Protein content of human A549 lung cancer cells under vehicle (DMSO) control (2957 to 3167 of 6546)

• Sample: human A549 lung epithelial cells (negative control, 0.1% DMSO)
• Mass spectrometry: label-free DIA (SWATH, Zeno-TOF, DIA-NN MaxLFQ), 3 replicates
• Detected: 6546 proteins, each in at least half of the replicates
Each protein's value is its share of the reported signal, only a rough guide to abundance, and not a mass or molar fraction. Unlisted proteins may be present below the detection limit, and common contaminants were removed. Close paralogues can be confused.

2957. TYMS (Thymidylate synthase); 43 ppm
2958. DAPK1 (Death-associated protein kinase 1); 43 ppm
2959. SH3GLB1 (Endophilin-B1); 43 ppm
2960. PIGT (GPI-anchor transamidase component PIGT); 43 ppm
2961. ACTG2 (Actin, gamma-enteric smooth muscle); 43 ppm
2962. TASOR (Protein TASOR); 43 ppm
2963. MRPL9 (Large ribosomal subunit protein bL9m); 43 ppm
2964. NGLY1 (Peptide-N(4)-(N-acetyl-beta-glucosaminyl)asparagine amidase); 43 ppm
2965. MSTO1 (Protein misato homolog 1); 43 ppm
2966. MRPS30 (Large ribosomal subunit protein mL65); 43 ppm
2967. USP11 (Ubiquitin carboxyl-terminal hydrolase 11); 43 ppm
2968. MIA3 (Transport and Golgi organization protein 1 homolog); 43 ppm
2969. POLR2H (DNA-directed RNA polymerases I, II, and III subunit RPABC3); 43 ppm
2970. STUB1 (E3 ubiquitin-protein ligase CHIP); 43 ppm
2971. AVL9 (Late secretory pathway protein AVL9 homolog); 42 ppm
2972. DPYSL5 (Dihydropyrimidinase-related protein 5); 42 ppm
2973. LMAN2L (VIP36-like protein); 42 ppm
2974. STRN3 (Striatin-3); 42 ppm
2975. SRPRA (Signal recognition particle receptor subunit alpha); 42 ppm
2976. CCPG1 (Cell cycle progression protein 1); 42 ppm
2977. BRCC3 (Lys-63-specific deubiquitinase BRCC36); 42 ppm
2978. MICU1 (Calcium uptake protein 1, mitochondrial); 42 ppm
2979. EXOC3 (Exocyst complex component 3); 42 ppm
2980. RRP8 (Ribosomal RNA-processing protein 8); 42 ppm
2981. NCAPD3 (Condensin-2 complex subunit D3); 42 ppm
2982. COMMD9 (COMM domain-containing protein 9); 42 ppm
2983. PI4K2A (Phosphatidylinositol 4-kinase type 2-alpha); 42 ppm
2984. HECTD1 (E3 ubiquitin-protein ligase HECTD1); 42 ppm
2985. ELMO1 (Engulfment and cell motility protein 1); 42 ppm
2986. IFT74 (Intraflagellar transport protein 74 homolog); 42 ppm
2987. OXSM (3-oxoacyl-[acyl-carrier-protein] synthase, mitochondrial); 42 ppm
2988. ATXN1L (Ataxin-1-like); 42 ppm
2989. STAM2 (Signal transducing adapter molecule 2); 42 ppm
2990. EIF2D (Eukaryotic translation initiation factor 2D); 42 ppm
2991. VPS33B (Vacuolar protein sorting-associated protein 33B); 42 ppm
2992. IFIT3 (Interferon-induced protein with tetratricopeptide repeats 3); 42 ppm
2993. RNASEH2C (Ribonuclease H2 subunit C); 42 ppm
2994. CCDC62 (Coiled-coil domain-containing protein 62); 42 ppm
2995. KLC4 (Kinesin light chain 4); 42 ppm
2996. FAM114A2 (Protein FAM114A2); 42 ppm
2997. URI1 (Unconventional prefoldin RPB5 interactor 1); 42 ppm
2998. DHODH (Dihydroorotate dehydrogenase (quinone), mitochondrial); 42 ppm
2999. EXOSC1 (Exosome complex component CSL4); 42 ppm
3000. DPAGT1 (UDP-N-acetylglucosamine--dolichyl-phosphate N-acetylglucosaminephosphotransferase); 42 ppm
3001. EEFSEC (Selenocysteine-specific elongation factor); 42 ppm
3002. MRPL48 (Large ribosomal subunit protein mL48); 42 ppm
3003. DCXR (L-xylulose reductase); 42 ppm
3004. GLMN (Glomulin); 42 ppm
3005. RIPK2 (Receptor-interacting serine/threonine-protein kinase 2); 42 ppm
3006. APOE (Apolipoprotein E); 42 ppm
3007. DNAJC19 (Mitochondrial import inner membrane translocase subunit TIM14); 42 ppm
3008. INTS13 (Integrator complex subunit 13); 42 ppm
3009. NUDCD3 (NudC domain-containing protein 3); 42 ppm
3010. USH1C (Harmonin); 41 ppm
3011. NLE1 (Notchless protein homolog 1); 41 ppm
3012. OPTN (Optineurin); 41 ppm
3013. PPP3R1 (Calcineurin subunit B type 1); 41 ppm
3014. RRM2B (Ribonucleoside-diphosphate reductase subunit M2 B); 41 ppm
3015. PYGM (Glycogen phosphorylase, muscle form); 41 ppm
3016. COMMD5 (COMM domain-containing protein 5); 41 ppm
3017. GPX2 (Glutathione peroxidase 2); 41 ppm
3018. HDHD3 (Haloacid dehalogenase-like hydrolase domain-containing protein 3); 41 ppm
3019. CPSF2 (Cleavage and polyadenylation specificity factor subunit 2); 41 ppm
3020. SSH3 (Protein phosphatase Slingshot homolog 3); 41 ppm
3021. NARS2 (Asparaginyl-tRNA synthetase); 41 ppm
3022. TLE1 (Transducin-like enhancer protein 1); 41 ppm
3023. ATOX1 (Copper transport protein ATOX1); 41 ppm
3024. MYD88 (Myeloid differentiation primary response protein MyD88); 41 ppm
3025. SPATS2L (SPATS2-like protein); 41 ppm
3026. PRSS23 (Serine protease 23); 41 ppm
3027. RTF1 (RNA polymerase-associated protein RTF1 homolog); 41 ppm
3028. SFT2D2 (Vesicle transport protein SFT2B); 41 ppm
3029. OCRL (Inositol polyphosphate 5-phosphatase OCRL); 41 ppm
3030. MMUT (Methylmalonyl-CoA mutase, mitochondrial); 41 ppm
3031. PPAN (Suppressor of SWI4 1 homolog); 41 ppm
3032. TFPI2 (Tissue factor pathway inhibitor 2); 41 ppm
3033. MRPL2 (Large ribosomal subunit protein uL2m); 41 ppm
3034. MTCH1 (Mitochondrial carrier homolog 1); 41 ppm
3035. NDUFA11 (NADH dehydrogenase [ubiquinone] 1 alpha subcomplex subunit 11); 41 ppm
3036. ASH2L (Set1/Ash2 histone methyltransferase complex subunit ASH2); 41 ppm
3037. LARS2 (Leucine--tRNA ligase, mitochondrial); 41 ppm
3038. DAG1 (Dystroglycan 1); 41 ppm
3039. CCND3 (G1/S-specific cyclin-D3); 41 ppm
3040. BCKDHB (2-oxoisovalerate dehydrogenase subunit beta, mitochondrial); 41 ppm
3041. CHMP1A (Charged multivesicular body protein 1a); 41 ppm
3042. APAF1 (Apoptotic protease-activating factor 1); 41 ppm
3043. ARRB2 (Beta-arrestin-2); 41 ppm
3044. IRGQ (Immunity-related GTPase family Q protein); 41 ppm
3045. VPS35L (VPS35 endosomal protein-sorting factor-like); 41 ppm
3046. GOLM1 (Golgi membrane protein 1); 41 ppm
3047. RHOB (Rho-related GTP-binding protein RhoB); 41 ppm
3048. GOLT1B (Vesicle transport protein GOT1B); 41 ppm
3049. MYO15B (Unconventional myosin-XVB); 41 ppm
3050. DUS2 (tRNA-dihydrouridine(20) synthase [NAD(P)+]-like); 41 ppm
3051. FHOD1 (FH1/FH2 domain-containing protein 1); 41 ppm
3052. RP2 (Protein XRP2); 41 ppm
3053. INTS1 (Integrator complex subunit 1); 41 ppm
3054. PITHD1 (PITH domain-containing protein 1); 41 ppm
3055. MUC13 (Mucin-13); 41 ppm
3056. PON3 (Serum paraoxonase/lactonase 3); 41 ppm
3057. DERA (Deoxyribose-phosphate aldolase); 41 ppm
3058. CCDC88A (Girdin); 41 ppm
3059. FMNL2 (Formin-like protein 2); 41 ppm
3060. AK6 (Adenylate kinase isoenzyme 6); 41 ppm
3061. PPIL4 (Peptidyl-prolyl cis-trans isomerase-like 4); 41 ppm
3062. VRK2 (Serine/threonine-protein kinase VRK2); 41 ppm
3063. NT5C3A (Cytosolic 5'-nucleotidase 3A); 41 ppm
3064. SMARCC1 (SWI/SNF complex subunit SMARCC1); 40 ppm
3065. TRAPPC5 (Trafficking protein particle complex subunit 5); 40 ppm
3066. NDRG2 (Protein NDRG2); 40 ppm
3067. RAP1GDS1 (Rap1 GTPase-GDP dissociation stimulator 1); 40 ppm
3068. UBXN4 (UBX domain-containing protein 4); 40 ppm
3069. NOC3L (Nucleolar complex protein 3 homolog); 40 ppm
3070. SUPV3L1 (ATP-dependent RNA helicase SUPV3L1, mitochondrial); 40 ppm
3071. UBE3C (Ubiquitin-protein ligase E3C); 40 ppm
3072. SLC27A4 (Long-chain fatty acid transport protein 4); 40 ppm
3073. PROS1 (Vitamin K-dependent protein S); 40 ppm
3074. UBR3 (E3 ubiquitin-protein ligase UBR3); 40 ppm
3075. TRMT61A (tRNA (adenine(58)-N(1))-methyltransferase catalytic subunit TRMT61A); 40 ppm
3076. ELP1 (Elongator complex protein 1); 40 ppm
3077. NFYC (Nuclear transcription factor Y subunit gamma); 40 ppm
3078. SNX9 (Sorting nexin-9); 40 ppm
3079. RHOT1 (Mitochondrial Rho GTPase 1); 40 ppm
3080. MDP1 (Magnesium-dependent phosphatase 1); 40 ppm
3081. ELMOD2 (ELMO domain-containing protein 2); 40 ppm
3082. STX5 (Syntaxin-5); 40 ppm
3083. GPAT3 (Glycerol-3-phosphate acyltransferase 3); 40 ppm
3084. UTP20 (Small subunit processome component 20 homolog); 40 ppm
3085. VAMP8 (Vesicle-associated membrane protein 8); 40 ppm
3086. ZYX (Zyxin); 40 ppm
3087. PDZD8 (PDZ domain-containing protein 8); 40 ppm
3088. ATP6V1D (V-type proton ATPase subunit D); 40 ppm
3089. TACC1 (Transforming acidic coiled-coil-containing protein 1); 40 ppm
3090. AXL (Tyrosine-protein kinase receptor UFO); 40 ppm
3091. NELFE (Negative elongation factor E); 40 ppm
3092. HS2ST1 (Heparan sulfate 2-O-sulfotransferase 1); 40 ppm
3093. TAOK3 (Serine/threonine-protein kinase TAO3); 40 ppm
3094. SLC38A1 (Sodium-coupled neutral amino acid symporter 1); 40 ppm
3095. DPY19L1 (Protein C-mannosyl-transferase DPY19L1); 40 ppm
3096. PDXP (Chronophin); 39 ppm
3097. TAX1BP1 (Tax1-binding protein 1); 39 ppm
3098. NDUFAF3 (NADH dehydrogenase [ubiquinone] 1 alpha subcomplex assembly factor 3); 39 ppm
3099. CHD1 (Chromodomain-helicase-DNA-binding protein 1); 39 ppm
3100. CADM1 (Cell adhesion molecule 1); 39 ppm
3101. TPD52L1 (Tumor protein D53); 39 ppm
3102. BPTF (Nucleosome-remodeling factor subunit BPTF); 39 ppm
3103. JMJD6 (Bifunctional arginine demethylase and lysyl-hydroxylase JMJD6); 39 ppm
3104. ORC2 (Origin recognition complex subunit 2); 39 ppm
3105. THTPA (Thiamine-triphosphatase); 39 ppm
3106. GTF3C5 (General transcription factor 3C polypeptide 5); 39 ppm
3107. MRPS35 (Small ribosomal subunit protein mS35); 39 ppm
3108. BORCS5 (BLOC-1-related complex subunit 5); 39 ppm
3109. WDR26 (WD repeat-containing protein 26); 39 ppm
3110. MON2 (Protein MON2 homolog); 39 ppm
3111. DCTN6 (Dynactin subunit 6); 39 ppm
3112. TSPYL5 (Testis-specific Y-encoded-like protein 5); 39 ppm
3113. ARFGAP2 (ADP-ribosylation factor GTPase-activating protein 2); 39 ppm
3114. EPS15 (Epidermal growth factor receptor substrate 15); 39 ppm
3115. GLYR1 (Cytokine-like nuclear factor N-PAC); 39 ppm
3116. IGF1R (Insulin-like growth factor 1 receptor); 39 ppm
3117. SRSF9 (Serine/arginine-rich splicing factor 9); 39 ppm
3118. SUGP2 (SURP and G-patch domain-containing protein 2); 39 ppm
3119. FERMT1 (Fermitin family homolog 1); 39 ppm
3120. COPS7B (COP9 signalosome complex subunit 7b); 39 ppm
3121. AKT1 (RAC-alpha serine/threonine-protein kinase); 39 ppm
3122. DHRS1 (Dehydrogenase/reductase SDR family member 1); 39 ppm
3123. RRM2 (Ribonucleoside-diphosphate reductase subunit M2); 39 ppm
3124. AGRN (Agrin); 39 ppm
3125. PIGU (GPI-anchor transamidase component PIGU); 39 ppm
3126. L3HYPDH (Trans-3-hydroxy-L-proline dehydratase); 39 ppm
3127. GTPBP10 (GTP-binding protein 10); 39 ppm
3128. PFKFB2 (6-phosphofructo-2-kinase/fructose-2,6-bisphosphatase 2); 39 ppm
3129. MGAT2 (Alpha-1,6-mannosyl-glycoprotein 2-beta-N-acetylglucosaminyltransferase); 39 ppm
3130. MICALL1 (MICAL-like protein 1); 39 ppm
3131. HBS1L (HBS1-like protein); 39 ppm
3132. GINS2 (DNA replication complex GINS protein PSF2); 39 ppm
3133. LRP10 (Low-density lipoprotein receptor-related protein 10); 39 ppm
3134. BIRC6 (Dual E2 ubiquitin-conjugating enzyme/E3 ubiquitin-protein ligase BIRC6); 39 ppm
3135. SAP30BP (SAP30-binding protein); 39 ppm
3136. USP4 (Ubiquitin carboxyl-terminal hydrolase 4); 39 ppm
3137. ZNF451 (E3 SUMO-protein ligase ZNF451); 39 ppm
3138. TERF2IP (Telomeric repeat-binding factor 2-interacting protein 1); 39 ppm
3139. NIPSNAP3A (Protein NipSnap homolog 3A); 39 ppm
3140. ZNRD2 (Protein ZNRD2); 39 ppm
3141. C1GALT1 (Glycoprotein-N-acetylgalactosamine 3-beta-galactosyltransferase 1); 39 ppm
3142. SBNO1 (Protein strawberry notch homolog 1); 39 ppm
3143. CLTA (Clathrin light chain A); 39 ppm
3144. MRPS12 (Small ribosomal subunit protein uS12m); 39 ppm
3145. RBM34 (RNA-binding protein 34); 39 ppm
3146. NADK2 (NAD kinase 2, mitochondrial); 39 ppm
3147. IL10RB (Interleukin-10 receptor subunit beta); 39 ppm
3148. AFDN (Afadin); 39 ppm
3149. NGDN (Neuroguidin); 39 ppm
3150. HAX1 (HCLS1-associated protein X-1); 39 ppm
3151. AQR (RNA helicase aquarius); 39 ppm
3152. DNAJB12 (DnaJ homolog subfamily B member 12); 39 ppm
3153. PANK4 (4'-phosphopantetheine phosphatase); 39 ppm
3154. PPL (Periplakin); 38 ppm
3155. QRICH1 (Transcriptional regulator QRICH1); 38 ppm
3156. VPS33A (Vacuolar protein sorting-associated protein 33A); 38 ppm
3157. AUH (Methylglutaconyl-CoA hydratase, mitochondrial); 38 ppm
3158. GALNT4 (Polypeptide N-acetylgalactosaminyltransferase 4); 38 ppm
3159. RBM38 (RNA-binding protein 38); 38 ppm
3160. RABEP2 (Rab GTPase-binding effector protein 2); 38 ppm
3161. PRNP (Major prion protein); 38 ppm
3162. ROCK1 (Rho-associated protein kinase 1); 38 ppm
3163. MLF2 (Myeloid leukemia factor 2); 38 ppm
3164. TAP2 (Antigen peptide transporter 2); 38 ppm
3165. PCCB (Propionyl-CoA carboxylase beta chain, mitochondrial); 38 ppm
3166. SCYL1 (N-terminal kinase-like protein); 38 ppm
3167. YES1 (Tyrosine-protein kinase Yes); 38 ppm